Xenopus tropicalis prdx2 (Peroxiredoxin 2)

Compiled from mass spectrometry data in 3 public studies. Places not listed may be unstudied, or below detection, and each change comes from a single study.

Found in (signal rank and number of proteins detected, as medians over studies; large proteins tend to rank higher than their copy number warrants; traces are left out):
  embryo [rank 110 of 1900 (1 study)]
  toe tip [rank 230 of 2300 (1 study)]
  toe tip with claw [rank 470 of 2100 (1 study)]
  back skin [rank 660 of 2100 (1 study)]

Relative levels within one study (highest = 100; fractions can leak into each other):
  toe tip 100, toe tip with claw 40, back skin 26

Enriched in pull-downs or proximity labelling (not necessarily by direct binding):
  HA-E2f1 pull-down vs control pull-down — anti-HA immunoprecipitates from stage 8 Xenopus tropicalis embryos — 2.8× (n=2)